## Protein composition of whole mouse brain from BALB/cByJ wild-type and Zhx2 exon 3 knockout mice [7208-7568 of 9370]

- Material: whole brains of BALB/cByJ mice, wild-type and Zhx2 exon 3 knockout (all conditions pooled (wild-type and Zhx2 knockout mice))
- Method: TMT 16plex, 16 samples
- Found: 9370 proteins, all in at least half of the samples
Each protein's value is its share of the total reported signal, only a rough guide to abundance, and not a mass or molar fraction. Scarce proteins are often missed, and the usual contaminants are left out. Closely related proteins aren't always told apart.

| Rank | Gene | Protein id | Share (ppm) |
| --- | --- | --- | --- |
| 7208 | Uck2 | Q99PM9 | 7.4 |
| 7209 | Hook2 | Q7TMK6 | 7.3 |
| 7210 | Endog | O08600 | 7.3 |
| 7211 | Pla2g4a | P47713 | 7.3 |
| 7212 | Zdhhc13 | Q9CWU2 | 7.3 |
| 7213 | Ppp2r2b | Q6ZWR4 | 7.3 |
| 7214 | Cacna1h | O88427 | 7.3 |
| 7215 | Kat2a | Q9JHD2 | 7.3 |
| 7216 | Rassf5 | Q5EBH1 | 7.3 |
| 7217 | Gtdc1 | Q8BW56 | 7.3 |
| 7218 | Gm2a | Q60648 | 7.3 |
| 7219 | Mettl14 | Q3UIK4 | 7.3 |
| 7220 | Yipf3 | Q3UDR8 | 7.3 |
| 7221 | Acvr2a | P27038 | 7.3 |
| 7222 | Abhd17c | Q8VCV1 | 7.3 |
| 7223 | Gpat3 | Q8C0N2 | 7.3 |
| 7224 | Q9CWB7 | Q9CWB7 | 7.3 |
| 7225 | Slc7a1 | Q09143 | 7.3 |
| 7226 | Mtmr14 | Q8VEL2 | 7.3 |
| 7227 | Ctbs | Q8R242 | 7.3 |
| 7228 | Ngb | Q9ER97 | 7.3 |
| 7229 | Sulf2 | Q8CFG0 | 7.3 |
| 7230 | Sgcd | P82347 | 7.2 |
| 7231 | Lage3 | Q9CR70 | 7.2 |
| 7232 | Gabrg1 | Q9R0Y8 | 7.2 |
| 7233 | Selenow | P63300 | 7.2 |
| 7234 | Ydjc | Q14BV6 | 7.2 |
| 7235 | Bbx | Q8VBW5 | 7.2 |
| 7236 | Ripk2 | P58801 | 7.2 |
| 7237 | Trafd1 | Q3UDK1 | 7.2 |
| 7238 | Nmnat2 | Q8BNJ3 | 7.2 |
| 7239 | Ppp2cb | P62715 | 7.2 |
| 7240 | Srebf2 | Q3U1N2 | 7.2 |
| 7241 | Shpk | Q9D5J6 | 7.2 |
| 7242 | Cfap20 | Q8BTU1 | 7.2 |
| 7243 | Sfrp1 | Q8C4U3 | 7.2 |
| 7244 | Pym1 | Q8CHP5 | 7.2 |
| 7245 | Rpl37 | Q9D823 | 7.2 |
| 7246 | Lsp1 | P19973 | 7.2 |
| 7247 | Crtc3 | Q91X84 | 7.2 |
| 7248 | Chsy3 | Q5DTK1 | 7.2 |
| 7249 | Cmtm4 | Q8CJ61 | 7.2 |
| 7250 | Pan2 | Q8BGF7 | 7.2 |
| 7251 | Map3k20 | Q9ESL4 | 7.1 |
| 7252 | Klhl20 | Q8VCK5 | 7.1 |
| 7253 | Slc24a4 | Q8CGQ8 | 7.1 |
| 7254 | Dtx2 | Q8R3P2 | 7.1 |
| 7255 | Ddx47 | Q9CWX9 | 7.1 |
| 7256 | Serpina3f | Q80X76 | 7.1 |
| 7257 | Fkbp9 | Q9Z247 | 7.1 |
| 7258 | Pnpla2 | Q8BJ56 | 7.1 |
| 7259 | Ifi35 | Q9D8C4 | 7.1 |
| 7260 | Derl1 | Q99J56 | 7.1 |
| 7261 | Phospho2 | Q9D9M5 | 7.1 |
| 7262 | Jpt2 | Q6PGH2 | 7.1 |
| 7263 | Ttc21b | Q0HA38 | 7.1 |
| 7264 | Rab26 | Q504M8 | 7.1 |
| 7265 | Cthrc1 | Q9D1D6 | 7.1 |
| 7266 | Prcp | Q7TMR0 | 7.1 |
| 7267 | Gemin6 | Q9CX53 | 7.1 |
| 7268 | Prr18 | Q6PAN7 | 7.1 |
| 7269 | Usp3 | Q91W36 | 7.1 |
| 7270 | Heg1 | E9Q7X6 | 7.1 |
| 7271 | Atg13 | Q91YI1 | 7.1 |
| 7272 | Stom | P54116 | 7.1 |
| 7273 | Kin | Q8K339 | 7.1 |
| 7274 | Aplf | Q9D842 | 7.1 |
| 7275 | Lmf1 | Q3U3R4 | 7.1 |
| 7276 | Fra10ac1 | Q8BP78 | 7.1 |
| 7277 | Tubgcp5 | Q8BKN5 | 7.1 |
| 7278 | Col3a1 | P08121 | 7.1 |
| 7279 | Col4a1 | P02463 | 7.1 |
| 7280 | Inpp5d | Q9ES52 | 7.1 |
| 7281 | Tor3a | Q9ER38 | 7 |
| 7282 | Orai2 | Q8BH10 | 7 |
| 7283 | Lpcat3 | Q91V01 | 7 |
| 7284 | Sqle | P52019 | 7 |
| 7285 | Q9CRC3 | Q9CRC3 | 7 |
| 7286 | Ehmt1 | Q5DW34 | 7 |
| 7287 | Cntnap5b | Q0V8T8 | 7 |
| 7288 | Itpkc | Q7TS72 | 7 |
| 7289 | Reep6 | Q9JM62 | 7 |
| 7290 | Tmem63c | Q8CBX0 | 7 |
| 7291 | Klhl42 | Q8BFQ9 | 7 |
| 7292 | Syf2 | Q9D198 | 7 |
| 7293 | Q8R3Y5 | Q8R3Y5 | 7 |
| 7294 | Usp16 | Q99LG0 | 7 |
| 7295 | Moxd1 | Q9CXI3 | 7 |
| 7296 | Tacr1 | P30548 | 7 |
| 7297 | Ufsp1 | Q9CZP0 | 6.9 |
| 7298 | Cox4i2 | Q91W29 | 6.9 |
| 7299 | Hdac9 | Q99N13 | 6.9 |
| 7300 | Panx1 | Q9JIP4 | 6.9 |
| 7301 | Wdcp | Q6NV72 | 6.9 |
| 7302 | Dcp1b | Q3U564 | 6.9 |
| 7303 | Nckap1l | Q8K1X4 | 6.9 |
| 7304 | Cebpz | P53569 | 6.9 |
| 7305 | Zcchc18 | Q8VD24 | 6.9 |
| 7306 | Plod3 | Q9R0E1 | 6.9 |
| 7307 | Rpl22l1 | Q9D7S7 | 6.9 |
| 7308 | Mtus1 | Q5HZI1 | 6.9 |
| 7309 | Efcab14 | Q8BGQ6 | 6.9 |
| 7310 | Mup2 | P11589 | 6.9 |
| 7311 | Nab1 | Q61122 | 6.9 |
| 7312 | Nop14 | Q8R3N1 | 6.9 |
| 7313 | Gpatch2 | Q7TQC7 | 6.9 |
| 7314 | Chrm1 | P12657 | 6.9 |
| 7315 | Msl3 | Q9WVG9 | 6.9 |
| 7316 | Acvr1b | Q61271 | 6.9 |
| 7317 | Ccdc134 | Q8C7V8 | 6.9 |
| 7318 | Endou | Q3V188 | 6.9 |
| 7319 | Cys1 | Q8R4T1 | 6.9 |
| 7320 | Gtf2e1 | Q9D0D5 | 6.8 |
| 7321 | Gpr45 | Q9EQQ4 | 6.8 |
| 7322 | Ptpn21 | Q62136 | 6.8 |
| 7323 | Grin2c | Q01098 | 6.8 |
| 7324 | Diablo | Q9JIQ3 | 6.8 |
| 7325 | Tmem240 | B2RWJ3 | 6.8 |
| 7326 | Med30 | Q9CQI9 | 6.8 |
| 7327 | Wsb2 | O54929 | 6.8 |
| 7328 | Notch1 | Q01705 | 6.8 |
| 7329 | Aar2 | Q9D2V5 | 6.8 |
| 7330 | Galnt7 | Q80VA0 | 6.8 |
| 7331 | Gnpnat1 | Q9JK38 | 6.8 |
| 7332 | N4bp2l2 | Q8JZS6 | 6.8 |
| 7333 | Sphk1 | Q8CI15 | 6.8 |
| 7334 | Nop10 | Q9CQS2 | 6.8 |
| 7335 | Ankrd13c | Q3UX43 | 6.8 |
| 7336 | Sult1a1 | P52840 | 6.8 |
| 7337 | Npc1 | O35604 | 6.8 |
| 7338 | Thada | A8C756 | 6.8 |
| 7339 | Ing1 | Q9QXV3 | 6.8 |
| 7340 | Sntg1 | Q925E1 | 6.8 |
| 7341 | Cd93 | O89103 | 6.8 |
| 7342 | Churc1 | Q6DG52 | 6.8 |
| 7343 | Ptdss1 | Q99LH2 | 6.8 |
| 7344 | Mrm3 | Q5ND52 | 6.8 |
| 7345 | Rnd2 | Q9QYM5 | 6.7 |
| 7346 | Wrap73 | Q9JM98 | 6.7 |
| 7347 | Bcl10 | Q9Z0H7 | 6.7 |
| 7348 | Rab29 | Q91YQ1 | 6.7 |
| 7349 | Folr1 | P35846 | 6.7 |
| 7350 | Cpsf4 | Q8BQZ5 | 6.7 |
| 7351 | Mt3 | P28184 | 6.7 |
| 7352 | Srsf9 | Q9D0B0 | 6.7 |
| 7353 | Med18 | Q9CZ82 | 6.7 |
| 7354 | Arg1 | Q61176 | 6.7 |
| 7355 | Eogt | Q8BYW9 | 6.7 |
| 7356 | Rsph1 | Q8VIG3 | 6.7 |
| 7357 | Acta2/Actg2 | P62737 | 6.7 |
| 7358 | Nol4 | P60954 | 6.7 |
| 7359 | Q91WD4 | Q91WD4 | 6.7 |
| 7360 | Pex16 | Q91XC9 | 6.7 |
| 7361 | Mov10 | P23249 | 6.7 |
| 7362 | Mrfap1 | Q9CQL7 | 6.7 |
| 7363 | Ppan | Q91YU8 | 6.7 |
| 7364 | Plekhm1 | Q7TSI1 | 6.7 |
| 7365 | Taf6l | Q8R2K4 | 6.7 |
| 7366 | Il34 | Q8R1R4 | 6.7 |
| 7367 | Cuedc1 | Q8R3V6 | 6.7 |
| 7368 | C1qc | Q02105 | 6.7 |
| 7369 | Smg9 | Q9DB90 | 6.7 |
| 7370 | Cops9 | Q3U898 | 6.7 |
| 7371 | Zdhhc6 | Q9CPV7 | 6.7 |
| 7372 | Tpcn1 | Q9EQJ0 | 6.7 |
| 7373 | Dpm3 | Q9D1Q4 | 6.6 |
| 7374 | Aven | Q9D9K3 | 6.6 |
| 7375 | Rgl2 | Q61193 | 6.6 |
| 7376 | Fbxo9 | Q8BK06 | 6.6 |
| 7377 | Kcnk2 | P97438 | 6.6 |
| 7378 | Abt1 | Q9QYL7 | 6.6 |
| 7379 | Tnfaip8l3 | Q3TBL6 | 6.6 |
| 7380 | Prkx | Q922R0 | 6.6 |
| 7381 | Rell2 | Q8BRJ3 | 6.6 |
| 7382 | Nin | Q61043 | 6.6 |
| 7383 | Mknk1 | O08605 | 6.6 |
| 7384 | Col14a1 | Q80X19 | 6.6 |
| 7385 | Cacng4 | Q9JJV4 | 6.6 |
| 7386 | B4galnt4 | Q766D5 | 6.6 |
| 7387 | Kcnn2 | P58390 | 6.6 |
| 7388 | Bmpr1a | P36895 | 6.6 |
| 7389 | Nol7 | Q9D7Z3 | 6.6 |
| 7390 | Siae | P70665 | 6.6 |
| 7391 | Gm11992 | Q5SS90 | 6.6 |
| 7392 | Tmem198 | Q8BG75 | 6.6 |
| 7393 | Traf3ip1 | Q149C2 | 6.6 |
| 7394 | Magt1 | Q9CQY5 | 6.6 |
| 7395 | Psrc1 | Q9D0P7 | 6.6 |
| 7396 | Sumf2 | Q8BPG6 | 6.6 |
| 7397 | Cystm1 | Q8K353 | 6.6 |
| 7398 | Mmp14 | P53690 | 6.6 |
| 7399 | Pm20d1 | Q8C165 | 6.6 |
| 7400 | Thra | P63058 | 6.5 |
| 7401 | Med9 | Q8VCS6 | 6.5 |
| 7402 | Nsmaf | O35242 | 6.5 |
| 7403 | Frs2 | Q8C180 | 6.5 |
| 7404 | Chchd5 | Q9CQP3 | 6.5 |
| 7405 | Yipf2 | Q99LP8 | 6.5 |
| 7406 | Nosip | Q9D6T0 | 6.5 |
| 7407 | Fkbp10 | Q61576 | 6.5 |
| 7408 | Dnmbp | Q6TXD4 | 6.5 |
| 7409 | Ddrgk1 | Q80WW9 | 6.5 |
| 7410 | Bicral | Q8CHH5 | 6.5 |
| 7411 | Mcoln1 | Q99J21 | 6.5 |
| 7412 | Klhl15 | A2AAX3 | 6.5 |
| 7413 | Foxo1 | Q9R1E0 | 6.5 |
| 7414 | Riox2 | Q8CD15 | 6.5 |
| 7415 | Klhl7 | Q8BUL5 | 6.5 |
| 7416 | Psmg3 | Q9CZH3 | 6.5 |
| 7417 | Rpf2 | Q9JJ80 | 6.5 |
| 7418 | Nol9 | Q3TZX8 | 6.5 |
| 7419 | Epc1 | Q8C9X6 | 6.5 |
| 7420 | Hacd2 | Q9D3B1 | 6.5 |
| 7421 | Cradd | O88843 | 6.5 |
| 7422 | Lhfpl3 | Q9CTN8 | 6.5 |
| 7423 | S100a9 | P31725 | 6.5 |
| 7424 | Znf740 | Q6NZQ6 | 6.5 |
| 7425 | R3hcc1l | Q8BJM3 | 6.5 |
| 7426 | Malsu1 | Q9CWV0 | 6.5 |
| 7427 | Pafah2 | Q8VDG7 | 6.4 |
| 7428 | Znf260 | Q62513 | 6.4 |
| 7429 | Amd1/Amd2 | P0DMN7 | 6.4 |
| 7430 | S100a10 | P08207 | 6.4 |
| 7431 | Ift57 | Q8BXG3 | 6.4 |
| 7432 | Pigu | Q8K358 | 6.4 |
| 7433 | Mdc1 | Q5PSV9 | 6.4 |
| 7434 | Ddx10 | Q80Y44 | 6.4 |
| 7435 | Trim44 | Q9QXA7 | 6.4 |
| 7436 | Tle1 | Q62440 | 6.4 |
| 7437 | Peli1 | Q8C669 | 6.4 |
| 7438 | Slc16a3 | P57787 | 6.4 |
| 7439 | Zc3h12c | Q5DTV4 | 6.4 |
| 7440 | Rpl7l1 | Q9D8M4 | 6.4 |
| 7441 | Satb1 | Q60611 | 6.4 |
| 7442 | Banp | Q8VBU8 | 6.4 |
| 7443 | Dpy19l4 | A2AJQ3 | 6.4 |
| 7444 | Fam20c | Q5MJS3 | 6.4 |
| 7445 | Ssbp3 | Q9D032 | 6.4 |
| 7446 | Tspan15 | F7BWT7 | 6.4 |
| 7447 | Cbx8 | Q9QXV1 | 6.4 |
| 7448 | Golim4 | Q8BXA1 | 6.4 |
| 7449 | Atxn7l3b | Q3UD01 | 6.4 |
| 7450 | Pik3cd | O35904 | 6.4 |
| 7451 | Nap1l3 | Q794H2 | 6.4 |
| 7452 | Tac1 | P41539 | 6.4 |
| 7453 | Dap | Q91XC8 | 6.4 |
| 7454 | Phc3 | Q8CHP6 | 6.4 |
| 7455 | Nup42 | Q8CIC2 | 6.4 |
| 7456 | Esrrg | P62509 | 6.3 |
| 7457 | Tbc1d20 | Q9D9I4 | 6.3 |
| 7458 | Taf1 | Q80UV9 | 6.3 |
| 7459 | Hira | Q61666 | 6.3 |
| 7460 | Utp4 | Q8R2N2 | 6.3 |
| 7461 | Phf1 | Q9Z1B8 | 6.3 |
| 7462 | Ptp4a3 | Q9D658 | 6.3 |
| 7463 | Rnf34 | Q99KR6 | 6.3 |
| 7464 | Kcnip1 | Q9JJ57 | 6.3 |
| 7465 | Ep300 | B2RWS6 | 6.3 |
| 7466 | Stradb | Q8K4T3 | 6.3 |
| 7467 | Sesn1 | P58006 | 6.3 |
| 7468 | Atxn1l | P0C7T6 | 6.3 |
| 7469 | Ret | P35546 | 6.3 |
| 7470 | Obscn | A2AAJ9 | 6.3 |
| 7471 | Rrn3 | B2RS91 | 6.3 |
| 7472 | Ptgr1 | Q91YR9 | 6.3 |
| 7473 | Snip1 | Q8BIZ6 | 6.3 |
| 7474 | Itgb1bp1 | O35671 | 6.3 |
| 7475 | Dck | P43346 | 6.3 |
| 7476 | Nhlrc1 | Q8BR37 | 6.3 |
| 7477 | Tasp1 | Q8R1G1 | 6.3 |
| 7478 | Pex26 | Q8BGI5 | 6.3 |
| 7479 | Pex7 | P97865 | 6.3 |
| 7480 | Hmbox1 | Q8BJA3 | 6.3 |
| 7481 | Kcns2 | O35174 | 6.3 |
| 7482 | Cmc4 | Q61908 | 6.3 |
| 7483 | Fam76b | Q80XP8 | 6.2 |
| 7484 | Nmi | O35309 | 6.2 |
| 7485 | Renbp | P82343 | 6.2 |
| 7486 | Mrpl27 | Q99N92 | 6.2 |
| 7487 | Serf2/Serf1 | P84102 | 6.2 |
| 7488 | Faxc | Q3UMF9 | 6.2 |
| 7489 | Tmem67 | Q8BR76 | 6.2 |
| 7490 | Tmem145 | Q8C4U2 | 6.2 |
| 7491 | Tspan6 | O70401 | 6.2 |
| 7492 | Tmem260 | Q8BMD6 | 6.2 |
| 7493 | Klhdc2 | Q4G5Y1 | 6.2 |
| 7494 | Clic5 | Q8BXK9 | 6.2 |
| 7495 | Serinc1 | Q9QZI8 | 6.2 |
| 7496 | Phrf1 | A6H619 | 6.2 |
| 7497 | Ciao2b | Q9D187 | 6.2 |
| 7498 | Nudcd2 | Q9CQ48 | 6.2 |
| 7499 | Cactin | Q9CS00 | 6.2 |
| 7500 | Gpr89 | Q8BS95 | 6.2 |
| 7501 | Itga5 | P11688 | 6.2 |
| 7502 | Rab36 | Q8CAM5 | 6.2 |
| 7503 | Med25 | Q8VCB2 | 6.2 |
| 7504 | L3hypdh | Q9CXA2 | 6.2 |
| 7505 | Traf6 | P70196 | 6.2 |
| 7506 | Lsm1 | Q8VC85 | 6.2 |
| 7507 | Ppp1r14b | Q62084 | 6.2 |
| 7508 | Rnd3 | P61588 | 6.2 |
| 7509 | Mindy4 | Q3UQI9 | 6.2 |
| 7510 | Cfap97 | Q6ZPR1 | 6.2 |
| 7511 | Fbxl2 | Q8BH16 | 6.1 |
| 7512 | Kptn | Q8VCX6 | 6.1 |
| 7513 | Dennd1b | Q3U1T9 | 6.1 |
| 7514 | Tbp | P29037 | 6.1 |
| 7515 | Efhd1 | Q9D4J1 | 6.1 |
| 7516 | Slc22a17 | Q9D9E0 | 6.1 |
| 7517 | Klhl2 | Q8JZP3 | 6.1 |
| 7518 | St3gal2 | Q11204 | 6.1 |
| 7519 | Tank | P70347 | 6.1 |
| 7520 | Epm2a | Q9WUA5 | 6.1 |
| 7521 | Rorb | Q8R1B8 | 6.1 |
| 7522 | Phldb2 | Q8K1N2 | 6.1 |
| 7523 | Ddx54 | Q8K4L0 | 6.1 |
| 7524 | Mtatp6 | P00848 | 6.1 |
| 7525 | Rbp4 | Q00724 | 6.1 |
| 7526 | Ing3 | Q8VEK6 | 6.1 |
| 7527 | Klhl26 | Q8BGY4 | 6.1 |
| 7528 | Mustn1 | Q99JI1 | 6.1 |
| 7529 | Zftraf1 | P0DW87 | 6.1 |
| 7530 | Chd1 | P40201 | 6.1 |
| 7531 | Dpf3 | P58269 | 6.1 |
| 7532 | Cpn2 | Q9DBB9 | 6.1 |
| 7533 | Ldb1 | P70662 | 6.1 |
| 7534 | Ankrd33b | Q3U0L2 | 6 |
| 7535 | Nudt17 | Q9CWD3 | 6 |
| 7536 | Sp4 | Q62445 | 6 |
| 7537 | Vangl1 | Q80Z96 | 6 |
| 7538 | Gdpd2 | Q9ESM6 | 6 |
| 7539 | Cdh1 | P09803 | 6 |
| 7540 | Tbc1d25 | A1A5B6 | 6 |
| 7541 | Trim47 | Q8C0E3 | 6 |
| 7542 | Dtx3l | Q3UIR3 | 6 |
| 7543 | Masp1 | P98064 | 6 |
| 7544 | Cnksr3 | Q8BMA3 | 6 |
| 7545 | Lgals9 | O08573 | 6 |
| 7546 | Stard3 | Q61542 | 6 |
| 7547 | Tspan5 | P62080 | 6 |
| 7548 | Smox | Q99K82 | 6 |
| 7549 | Csnk1g1 | Q8BTH8 | 6 |
| 7550 | Fads6 | Q80UG1 | 6 |
| 7551 | Gjb1 | P28230 | 6 |
| 7552 | Tfdp1 | Q08639 | 6 |
| 7553 | Fgd2 | Q8BY35 | 6 |
| 7554 | Bhlhe41/Bhlhe40 | Q99PV5 | 6 |
| 7555 | Ston1 | Q8CDJ8 | 6 |
| 7556 | Nat8f1/Nat8/Nat8b-ps/… | Q9JIZ0 | 6 |
| 7557 | Pex10 | B1AUE5 | 6 |
| 7558 | Plekha3 | Q9ERS4 | 5.9 |
| 7559 | Nudt14 | Q9D142 | 5.9 |
| 7560 | Fzd2 | Q9JIP6 | 5.9 |
| 7561 | Trpc4 | Q9QUQ5 | 5.9 |
| 7562 | Timm17a | Q9Z0V8 | 5.9 |
| 7563 | Fstl4 | Q5STE3 | 5.9 |
| 7564 | Dennd2b | Q924W7 | 5.9 |
| 7565 | Rsph9 | Q9D9V4 | 5.9 |
| 7566 | Flcn | Q8QZS3 | 5.9 |
| 7567 | Dhcr7 | O88455 | 5.9 |
| 7568 | Marf1 | Q8BJ34 | 5.9 |